**Schizosaccharomyces pombe fkh1 Peptidyl-prolyl cis-trans isomerase**

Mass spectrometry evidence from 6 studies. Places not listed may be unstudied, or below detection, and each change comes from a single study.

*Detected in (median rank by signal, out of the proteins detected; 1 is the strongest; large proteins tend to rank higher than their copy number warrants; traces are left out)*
- cultured cells  #430 of 1800 (4 studies, 360 to 580)

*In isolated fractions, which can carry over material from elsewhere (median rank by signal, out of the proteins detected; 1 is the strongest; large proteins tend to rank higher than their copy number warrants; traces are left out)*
- cultured cells, culture medium  #180 of 2800 (1 study)

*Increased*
- phosphate-free medium for 8 h vs before starvation, in Schizosaccharomyces pombe whole-cell lysates: 1.9-fold
- phosphate-free medium for 12 h vs before starvation, in Schizosaccharomyces pombe whole-cell lysates: 1.6-fold
- phosphate-free medium for 24 h vs before starvation, in Schizosaccharomyces pombe whole-cell lysates: 1.5-fold